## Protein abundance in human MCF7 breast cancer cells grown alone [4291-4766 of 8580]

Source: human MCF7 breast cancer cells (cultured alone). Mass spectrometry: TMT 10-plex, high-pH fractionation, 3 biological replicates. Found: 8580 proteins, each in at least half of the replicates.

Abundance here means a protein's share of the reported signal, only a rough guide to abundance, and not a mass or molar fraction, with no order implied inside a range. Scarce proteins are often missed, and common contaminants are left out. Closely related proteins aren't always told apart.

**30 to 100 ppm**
gene_name	protein
AAMDC	Mth938 domain-containing protein
AASS	Alpha-aminoadipic semialdehyde synthase, mitochondrial
ABCD1	ATP-binding cassette sub-family D member 1
ABHD2	Monoacylglycerol lipase ABHD2
ACTR10	Actin-related protein 10
ADO	2-aminoethanethiol dioxygenase
ADPRS	ADP-ribosylhydrolase ARH3
ADSS1	Adenylosuccinate synthetase isozyme 1
AFTPH	Aftiphilin
AKAP10	A-kinase anchor protein 10, mitochondrial
AKR1C3	Aldo-keto reductase family 1 member C3
AMFR	E3 ubiquitin-protein ligase AMFR
ANAPC4	Anaphase-promoting complex subunit 4
AP3S1	AP-3 complex subunit sigma-1
APTX	Aprataxin
ARHGEF10	Rho guanine nucleotide exchange factor 10
ARHGEF18	Rho guanine nucleotide exchange factor 18
ARL2	ADP-ribosylation factor-like protein 2
ARL6IP4	ADP-ribosylation factor-like protein 6-interacting protein 4
ARPIN	Arpin
ARVCF	Splicing regulator ARVCF
ASF1A	Histone chaperone ASF1A
ASH1L	Histone-lysine N-methyltransferase ASH1L
ASXL2	Putative Polycomb group protein ASXL2
ATG2A	Autophagy-related protein 2 homolog A
ATP11B	Phospholipid-transporting ATPase IF
ATXN3	Ataxin-3
AURKB	Aurora kinase B
AVEN	Cell death regulator Aven
BABAM2	BRISC and BRCA1-A complex member 2
BAHD1	Bromo adjacent homology domain-containing 1 protein
BCKDK	Branched-chain alpha-ketoacid dehydrogenase kinase
BCL2L1	Bcl-2-like protein 1
BCL7B	B-cell CLL/lymphoma 7 protein family member B
BORCS5	BLOC-1-related complex subunit 5
BRAP	BRCA1-associated protein
BRCA2	Breast cancer type 2 susceptibility protein
BRCC3	Lys-63-specific deubiquitinase BRCC36
BRD3	Bromodomain-containing protein 3
BRI3BP	BRI3-binding protein
BRMS1L	Breast cancer metastasis-suppressor 1-like protein
BSPRY	B box and SPRY domain-containing protein
BUD23	18S rRNA (guanine-N(7))-methyltransferase
C12orf45	NOP protein chaperone 1
C19orf47	Uncharacterized protein C19orf47
C2orf43	UPF0554 protein C2orf43
CAAP1	Caspase activity and apoptosis inhibitor 1
CAMLG	Guided entry of tail-anchored proteins factor CAMLG
CAPN5	Calpain-5
CARHSP1	Calcium-regulated heat-stable protein 1
CASZ1	Zinc finger protein castor homolog 1
CBX2	Chromobox protein homolog 2
CCDC134	Coiled-coil domain-containing protein 134
CCDC97	Coiled-coil domain-containing protein 97
CCN1	CCN family member 1
CCNH	Cyclin-H
CCNL1	Cyclin-L1
CCS	Copper chaperone for superoxide dismutase
CD81	Tetraspanin
CDK17	Cyclin-dependent kinase 17
CDK8	Cyclin-dependent kinase 8
CDS2	Phosphatidate cytidylyltransferase 2
CENPU	Centromere protein U
CENPV	Centromere protein V
CEP78	Centrosomal protein of 78 kDa
CFAP36	Cilia- and flagella-associated protein 36
CHKA	Choline kinase alpha
CHM	Rab proteins geranylgeranyltransferase component A 1
CHPF2	Chondroitin sulfate glucuronyltransferase
CHST14	Carbohydrate sulfotransferase 14
CKB	Creatine kinase B-type
CLASRP	CLK4-associating serine/arginine rich protein
CLK1	Dual specificity protein kinase CLK1
CLNS1A	Methylosome subunit pICln
CNOT11	CCR4-NOT transcription complex subunit 11
COMMD2	COMM domain-containing protein 2
COMMD8	COMM domain-containing protein 8
COPS8	COP9 signalosome complex subunit 8
COQ9	Ubiquinone biosynthesis protein COQ9, mitochondrial
CRBN	Protein cereblon
CREB1	Cyclic AMP-responsive element-binding protein 1
CRELD2	Protein disulfide isomerase CRELD2
CRYZL1	Quinone oxidoreductase-like protein 1
CTDP1	RNA polymerase II subunit A C-terminal domain phosphatase
CTU2	Cytoplasmic tRNA 2-thiolation protein 2
CWC15	Spliceosome-associated protein CWC15 homolog
CWC25	Pre-mRNA-splicing factor CWC25 homolog
CXorf38	Uncharacterized protein CXorf38
CXXC1	CXXC-type zinc finger protein 1
CXXC5	CXXC-type zinc finger protein 5
CYB5A	Cytochrome b5
CYBA	Cytochrome b-245 light chain
CYP1A1	Cytochrome P450 1A1
DAPK3	Death-associated protein kinase 3
DCK	Deoxycytidine kinase
DDA1	DET1- and DDB1-associated protein 1
DDHD1	Phospholipase DDHD1
DDX60	Probable ATP-dependent RNA helicase DDX60
DENND10	DENN domain-containing protein 10
DGUOK	Deoxyguanosine kinase, mitochondrial
DHRSX	Polyprenol dehydrogenase
DIPK2A	Divergent protein kinase domain 2A
DIS3L	DIS3-like exonuclease 1
DMAC2L	ATP synthase subunit s, mitochondrial
DNAJA4	DnaJ homolog subfamily A member 4
DNAJB14	DnaJ homolog subfamily B member 14
DNAJC16	DnaJ homolog subfamily C member 16
DNAJC25	DnaJ homolog subfamily C member 25
DNASE2	Deoxyribonuclease-2-alpha
DNM1	Dynamin-1
DPCD	Protein DPCD
DPH1	2-(3-amino-3-carboxypropyl)histidine synthase subunit 1
DPH5	Diphthine methyl ester synthase
DPP8	Dipeptidyl peptidase 8
DUSP12	Dual specificity protein phosphatase 12
EFR3A	Protein EFR3 homolog A
EHBP1L1	EH domain-binding protein 1-like protein 1
EIF2AK4	eIF-2-alpha kinase GCN2
ELL	RNA polymerase II elongation factor ELL
ELOVL2	Very long chain fatty acid elongase 2
ELP4	Elongation protein 4 homolog (S. cerevisiae), isoform CRA_b
ELP6	Elongator complex protein 6
EML1	Echinoderm microtubule-associated protein-like 1
ENOSF1	Mitochondrial enolase superfamily member 1
EPHA4	Ephrin type-A receptor 4
ESPN	Espin
FAM114A1	Protein NOXP20
FAM241A	Uncharacterized protein FAM241A
FAM3A	Family with sequence similarity 3, member A, isoform CRA_c
FAM83D	Chromosome 20 open reading frame 129
FAM83G	Protein FAM83G
FAT1	Protocadherin Fat 1
FBXO11	F-box only protein 11
FBXO28	F-box only protein 28
FBXO38	F-box only protein 38
FDX1	Adrenodoxin, mitochondrial
FKBP11	Peptidyl-prolyl cis-trans isomerase FKBP11
FLCN	Folliculin
FN1	Fibronectin
FOSL2	Fos-related antigen 2
FRK	Tyrosine-protein kinase FRK
GATB	Glutamyl-tRNA(Gln) amidotransferase subunit B, mitochondrial
GBP1	Guanylate-binding protein 1
GGA3	ADP-ribosylation factor-binding protein GGA3
GINS3	DNA replication complex GINS protein PSF3
GINS4	DNA replication complex GINS protein SLD5
GLMN	Glomulin
GLRX5	Glutaredoxin-related protein 5, mitochondrial
GMEB2	Glucocorticoid modulatory element-binding protein 2
GNE	Bifunctional UDP-N-acetylglucosamine 2-epimerase/N-acetylmannosamine kinase
GNG12	Guanine nucleotide-binding protein G(I)/G(S)/G(O) subunit gamma-12
GON4L	GON-4-like protein
GPR89B	Golgi pH regulator B
GPRC5A	Retinoic acid-induced protein 3
GTF2B	Transcription initiation factor IIB
GULP1	PTB domain-containing engulfment adapter protein 1
H2AX	Histone H2AX
H3BN98	40S ribosomal protein S15a
HAUS5	HAUS augmin-like complex subunit 5
HAUS6	HAUS augmin-like complex subunit 6
HAX1	HCLS1-associated protein X-1
HDHD2	Haloacid dehalogenase-like hydrolase domain-containing protein 2
HINT3	Adenosine 5'-monophosphoramidase HINT3
HLCS	Biotin--protein ligase
HMG20B	SWI/SNF-related matrix-associated actin-dependent regulator of chromatin subfamily E member 1-related
HOMER3	Homer protein homolog 3
HPS6	BLOC-2 complex member HPS6
HS1BP3	HCLS1-binding protein 3
HSD17B8	(3R)-3-hydroxyacyl-CoA dehydrogenase
IFIT3	Interferon-induced protein with tetratricopeptide repeats 3
IFITM3	Interferon-induced transmembrane protein 3
IFT74	Intraflagellar transport protein 74 homolog
INSR	Insulin receptor
IP6K1	Inositol hexakisphosphate kinase 1
IPO13	Importin-13
IRF9	Interferon regulatory factor 9
ISCU	Iron-sulfur cluster assembly enzyme ISCU
IVNS1ABP	Influenza virus NS1A-binding protein
JAGN1	Protein jagunal homolog 1
JUNB	Transcription factor JunB
K7EQZ3	Kunitz-type protease inhibitor 2
KBTBD2	Kelch repeat and BTB domain-containing protein 2
KDM4A	Lysine-specific demethylase 4A
KDM5A	Lysine-specific demethylase 5A
KEAP1	Kelch-like ECH-associated protein 1
KNL1	Outer kinetochore KNL1 complex subunit KNL1
LAMB1	Laminin subunit beta-1
LAMB3	Laminin subunit beta-3
LAMP1	Lysosome-associated membrane glycoprotein 1
LAMTOR3	Ragulator complex protein LAMTOR3
LCN2	Neutrophil gelatinase-associated lipocalin
LDLR	Low-density lipoprotein receptor
LENG9	Leukocyte receptor cluster member 9
LIMCH1	LIM and calponin homology domains-containing protein 1
LPCAT3	Lysophospholipid acyltransferase 5
LPCAT4	Lysophospholipid acyltransferase LPCAT4
LPIN3	Phosphatidate phosphatase LPIN3
LRCH1	Leucine-rich repeat and calponin homology domain-containing protein 1
LRCH4	Leucine-rich repeat and calponin homology domain-containing protein 4
LRRC8C	Volume-regulated anion channel subunit LRRC8C
LRRC8E	Volume-regulated anion channel subunit LRRC8E
LYPD3	Ly6/PLAUR domain-containing protein 3
LYPLA1	Acyl-protein thioesterase 1
LYPLAL1	Lysophospholipase-like protein 1
MACO1	Macoilin
MAN1A1	Mannosyl-oligosaccharide 1,2-alpha-mannosidase IA
MAP3K20	Mitogen-activated protein kinase kinase kinase 20
MBD2	Methyl-CpG-binding domain protein 2
MCM10	Protein MCM10 homolog
MCUB	Calcium uniporter regulatory subunit MCUb, mitochondrial
MECR	Enoyl-[acyl-carrier-protein] reductase, mitochondrial
MED13L	Mediator of RNA polymerase II transcription subunit 13-like
MED15	Mediator of RNA polymerase II transcription subunit 15
METTL1	tRNA (guanine-N(7)-)-methyltransferase
METTL9	Protein-L-histidine N-pros-methyltransferase
MFSD10	Major facilitator superfamily domain-containing protein 10
MGLL	Monoglyceride lipase
MGRN1	E3 ubiquitin-protein ligase MGRN1
MIB1	E3 ubiquitin-protein ligase MIB1
MIF	Macrophage migration inhibitory factor
MIF4GD	MIF4G domain-containing protein
MLKL	Mixed lineage kinase domain-like protein
MMP14	Matrix metalloproteinase-14
MON1B	Vacuolar fusion protein MON1 homolog B
MRFAP1	MORF4 family-associated protein 1
MRPL10	Large ribosomal subunit protein uL10m
MRPL2	Large ribosomal subunit protein uL2m
MRPL43	Large ribosomal subunit protein mL43
MRPL53	Large ribosomal subunit protein mL53
MRPL54	Large ribosomal subunit protein mL54
MRPS18A	Large ribosomal subunit protein mL66
MRPS21	Small ribosomal subunit protein bS21m
MT-ATP8	ATP synthase F(0) complex subunit 8
MTARC1	Mitochondrial amidoxime-reducing component 1
MTERF4	Transcription termination factor 4, mitochondrial
MTMR4	Phosphatidylinositol-3,5-bisphosphate 3-phosphatase MTMR4
MTMR6	Phosphatidylinositol-3,5-bisphosphate 3-phosphatase MTMR6
NAA20	N-alpha-acetyltransferase 20
NAA30	N-alpha-acetyltransferase 30
NANP	N-acylneuraminate-9-phosphatase
NARS2	Asparaginyl-tRNA synthetase
NBEAL1	Neurobeachin-like protein 1
NDE1	Nuclear distribution protein nudE homolog 1
NDRG1	Protein NDRG1
NDUFA11	NADH dehydrogenase [ubiquinone] 1 alpha subcomplex subunit 11
NDUFAF7	Protein arginine methyltransferase NDUFAF7, mitochondrial
NDUFS5	NADH dehydrogenase [ubiquinone] iron-sulfur protein 5
NEBL	Nebulette
NECAP1	Adaptin ear-binding coat-associated protein 1
NEU1	Sialidase-1
NEURL4	Neuralized-like protein 4
NF2	Merlin
NFX1	Transcriptional repressor NF-X1
NHLRC3	NHL repeat-containing protein 3
NMI	N-myc-interactor
NMT2	Glycylpeptide N-tetradecanoyltransferase
NOL3	Nucleolar protein 3
NR2C2	Nuclear receptor subfamily 2 group C member 2
NSL1	Kinetochore-associated protein NSL1 homolog
NSMCE1	Non-structural maintenance of chromosomes element 1 homolog
NSMCE4A	Non-structural maintenance of chromosomes element 4 homolog A
NUB1	NEDD8 ultimate buster 1
NUBP2	Cytosolic Fe-S cluster assembly factor NUBP2
NUDT16	U8 snoRNA-decapping enzyme
NUDT9	ADP-ribose pyrophosphatase, mitochondrial
OSBPL11	Oxysterol-binding protein-related protein 11
OSBPL1A	Oxysterol-binding protein-related protein 1
PACS2	Phosphofurin acidic cluster sorting protein 2
PAFAH1B2	Platelet-activating factor acetylhydrolase IB subunit alpha2
PALM	Paralemmin-1
PDF	Peptide deformylase, mitochondrial
PECR	Peroxisomal trans-2-enoyl-CoA reductase
PGM2L1	Glucose 1,6-bisphosphate synthase
PGM5	Phosphoglucomutase-like protein 5
PHACTR2	Phosphatase and actin regulator
PHACTR4	Phosphatase and actin regulator 4
PHF20L1	PHD finger protein 20-like protein 1
PHKA2	Phosphorylase b kinase regulatory subunit alpha, liver isoform
PHYH	Phytanoyl-CoA dioxygenase, peroxisomal
PICK1	PRKCA-binding protein
PIH1D1	PIH1 domain-containing protein 1
PITPNC1	Cytoplasmic phosphatidylinositol transfer protein 1
PLBD1	Phospholipase B-like 1
PLEKHA7	Pleckstrin homology domain-containing family A member 7
PLEKHG3	Pleckstrin homology domain-containing family G member 3
PLGRKT	Plasminogen receptor (KT)
PMS1	PMS1 protein homolog 1
POF1B	Protein POF1B
POLE4	DNA polymerase epsilon subunit 4
POLR2G	DNA-directed RNA polymerase II subunit RPB7
POM121	Nuclear envelope pore membrane protein POM 121
POMT1	Protein O-mannosyl-transferase 1
POP4	Ribonuclease P protein subunit p29
POTEF	POTE ankyrin domain family member F
PPOX	Protoporphyrinogen oxidase
PPP1R13B	Apoptosis-stimulating of p53 protein 1
PPP1R14B	Protein phosphatase 1 regulatory subunit 14B
PPP1R3D	Protein phosphatase 1 regulatory subunit 3D
PRELID1	PRELI domain-containing protein 1, mitochondrial
PRKCZ	Protein kinase C zeta type
PRMT9	Protein arginine N-methyltransferase 9
PRPF18	Pre-mRNA-splicing factor 18
PRPS2	Ribose-phosphate pyrophosphokinase 2
PRR12	Proline-rich protein 12
PTAR1	Protein prenyltransferase alpha subunit repeat-containing protein 1
PTDSS1	Phosphatidylserine synthase 1
PTGR2	Prostaglandin reductase 2
PTPN9	Tyrosine-protein phosphatase non-receptor type 9
PTPRA	Receptor-type tyrosine-protein phosphatase alpha
RAB24	Ras-related protein Rab-24
RAB29	Ras-related protein Rab-7L1
RABEPK	Rab9 effector protein with kelch motifs
RABGGTB	Geranylgeranyl transferase type-2 subunit beta
RAD51	DNA repair protein RAD51 homolog 1
RAD51C	DNA repair protein RAD51 homolog 3
RALGAPA2	Ral GTPase-activating protein subunit alpha-2
RANBP9	Ran-binding protein 9
RBBP9	Serine hydrolase RBBP9
RBL1	Retinoblastoma-like protein 1
RBMX2	RNA-binding motif protein, X-linked 2
RBPJ	Recombining binding protein suppressor of hairless
RBSN	Rabenosyn-5
RC3H1	Roquin-1
RELCH	RAB11-binding protein RELCH
REPIN1	DNA-binding protein REPIN1
RFT1	Man(5)GlcNAc(2)-PP-dolichol translocation protein RFT1
RFX5	DNA-binding protein RFX5
RGPD5	RANBP2-like and GRIP domain-containing protein 5/6
RHOBTB3	Rho-related BTB domain-containing protein 3
RILPL1	RILP-like protein 1
RIOK2	Serine/threonine-protein kinase RIO2
RIPOR1	Rho family-interacting cell polarization regulator 1
RLIG1	RNA ligase 1
RNF169	E3 ubiquitin-protein ligase RNF169
RNF31	E3 ubiquitin-protein ligase RNF31
RPIA	Ribose-5-phosphate isomerase
RRAS	Ras-related protein R-Ras
RRN3	RNA polymerase I-specific transcription initiation factor RRN3
RSRC1	Serine/Arginine-related protein 53
RUNDC1	RUN domain-containing protein 1
SACS	Sacsin
SAMD1	Sterile alpha motif domain-containing protein 1
SAMD9	Sterile alpha motif domain-containing protein 9
SAPCD2	Suppressor APC domain-containing protein 2
SCAI	Protein SCAI
SCYL3	Protein-associating with the carboxyl-terminal domain of ezrin
SDF2L1	Stromal cell-derived factor 2-like protein 1
SDR39U1	Epimerase family protein SDR39U1
SEC61B	Protein transport protein Sec61 subunit beta
SELT	Selenoprotein T
SENP3	Sentrin-specific protease 3
SENP7	Sentrin-specific protease 7
SERINC1	Serine incorporator 1
SERPINE1	Plasminogen activator inhibitor 1
SF3B5	Splicing factor 3B subunit 5
SFXN2	Sideroflexin-2
SH2D4A	SH2 domain-containing protein 4A
SH3GLB1	Endophilin-B1
SHROOM3	Protein Shroom3
SIAE	Sialate O-acetylesterase
SIKE1	Suppressor of IKBKE 1
SIRT2	NAD-dependent protein deacetylase sirtuin-2
SLC16A1	Monocarboxylate transporter 1
SLC19A1	Folate transporter 1
SLC25A4	ADP/ATP translocase 1
SLC25A40	Mitochondrial glutathione transporter SLC25A40
SLC30A9	Proton-coupled zinc antiporter SLC30A9, mitochondrial
SLC35A4	SLC35A4 upstream open reading frame protein
SLC38A2	Sodium-coupled neutral amino acid symporter 2
SLC43A2	Large neutral amino acids transporter small subunit 4
SLC7A1	High affinity cationic amino acid transporter 1
SMAD2	Mothers against decapentaplegic homolog 2
SMAD4	Mothers against decapentaplegic homolog 4
SMARCAL1	SWI/SNF-related matrix-associated actin-dependent regulator of chromatin subfamily A-like protein 1
SMN1	Survival motor neuron protein
SMPD2	Sphingomyelin phosphodiesterase 2
SMPDL3B	Acid sphingomyelinase-like phosphodiesterase 3b
SMYD3	Histone-lysine N-methyltransferase SMYD3
SNF8	Vacuolar-sorting protein SNF8
SPG11	Spatacsin
SRA1	Steroid receptor RNA activator 1
SRSF4	Serine/arginine-rich splicing factor 4
SSR3	Translocon-associated protein subunit gamma
ST14	Suppressor of tumorigenicity 14 protein
STARD7	StAR-related lipid transfer protein 7, mitochondrial
STEAP3	Metalloreductase STEAP3
STK25	Serine/threonine-protein kinase 25
STX3	Syntaxin-3
STXBP5	Syntaxin-binding protein 5
SUMF2	Sulfatase-modifying factor 2
SUOX	Sulfite oxidase, mitochondrial
SURF2	Surfeit locus protein 2
SYNGR2	Synaptogyrin-2
SYNJ1	Synaptojanin-1
TAB1	TGF-beta-activated kinase 1 and MAP3K7-binding protein 1
TAF5	Transcription initiation factor TFIID subunit 5
TAF6L	TAF6-like RNA polymerase II p300/CBP-associated factor-associated factor 65 kDa subunit 6L
TAF9B	Transcription initiation factor TFIID subunit 9B
TAP1	Antigen peptide transporter 1
TAP2	Antigen peptide transporter 2
TDP2	Tyrosyl-DNA phosphodiesterase 2
TFF1	Trefoil factor 1
THG1L	Probable tRNA(His) guanylyltransferase
TIMM13	Mitochondrial import inner membrane translocase subunit Tim13
TIMM21	Mitochondrial import inner membrane translocase subunit Tim21
TIMM23	Mitochondrial import inner membrane translocase subunit Tim23
TIMM29	Mitochondrial import inner membrane translocase subunit Tim29
TIMM8A	Mitochondrial import inner membrane translocase subunit Tim8 A
TLE1	Transducin-like enhancer protein 1
TMBIM6	Bax inhibitor 1
TMC4	Transmembrane channel-like protein 4
TMEM131	Transmembrane protein 131
TMEM230	Transmembrane protein 230
TMEM65	Transmembrane protein 65
TMEM70	Transmembrane protein 70, mitochondrial
TNK1	Non-receptor tyrosine-protein kinase TNK1
TOLLIP	Toll-interacting protein
TOM1L1	TOM1-like protein 1
TOR1B	Torsin-1B
TPMT	Thiopurine S-methyltransferase
TRAF7	E3 ubiquitin-protein ligase TRAF7
TRAPPC12	Trafficking protein particle complex subunit 12
TRAPPC13	Trafficking protein particle complex subunit 13
TRIM37	E3 ubiquitin-protein ligase TRIM37
TRIOBP	TRIO and F-actin-binding protein
TRMT11	tRNA (guanine(10)-N(2))-methyltransferase TRMT11
TRMT2B	tRNA (uracil-5-)-methyltransferase homolog B
TSC1	Hamartin
TSC22D1	TSC22 domain family protein 1
TSC22D4	TSC22 domain family protein 4
TSEN34	tRNA-splicing endonuclease subunit Sen34
TSPAN6	Tetraspanin-6
TTC17	Tetratricopeptide repeat protein 17
TUFT1	Tuftelin
TUT1	Speckle targeted PIP5K1A-regulated poly(A) polymerase
TXNDC17	Thioredoxin domain-containing protein 17
TXNL4A	Thioredoxin-like protein 4A
TYMS	Thymidylate synthase
UBE2G1	Ubiquitin-conjugating enzyme E2 G1
UBE2G2	Ubiquitin-conjugating enzyme E2 G2
UBL7	Ubiquitin-like protein 7
UGCG	Ceramide glucosyltransferase
ULK3	Serine/threonine-protein kinase ULK3
UNK	RING finger protein unkempt homolog
UQCC1	Ubiquinol-cytochrome c reductase complex assembly factor 1
USE1	Vesicle transport protein USE1
USP20	Ubiquitin carboxyl-terminal hydrolase 20
USP22	Ubiquitin carboxyl-terminal hydrolase 22
USP6NL	USP6 N-terminal-like protein
VAMP8	Vesicle-associated membrane protein 8
VARS2	Valine--tRNA ligase, mitochondrial
VPS37A	Vacuolar protein sorting-associated protein 37A
VPS41	Vacuolar protein sorting-associated protein 41 homolog
VPS72	Vacuolar protein sorting-associated protein 72 homolog
WDR20	WD repeat-containing protein 20
WDR45	WD repeat domain phosphoinositide-interacting protein 4
WDR73	Integrator complex assembly factor WDR73
WDR89	WD repeat-containing protein 89
WWOX	WW domain-containing oxidoreductase
YAP1	Transcriptional coactivator YAP1
YBX2	Y-box-binding protein 2
YIPF3	Protein YIPF3
ZC3H8	Zinc finger CCCH domain-containing protein 8
ZDHHC20	Palmitoyltransferase ZDHHC20
ZDHHC5	Palmitoyltransferase ZDHHC5
ZMIZ1	Zinc finger MIZ domain-containing protein 1
ZMYM1	Zinc finger MYM-type protein 1
ZNF106	Zinc finger protein 106
ZNF141	Zinc finger protein 141
ZNF384	Zinc finger protein 384
ZNF48	Zinc finger protein 48
ZNF652	Zinc finger protein 652
ZNF768	Zinc finger protein 768
ZNHIT2	Zinc finger HIT domain-containing protein 2
ZNRD2	Protein ZNRD2
ZWINT	Outer kinetochore KNL1 complex subunit ZWINT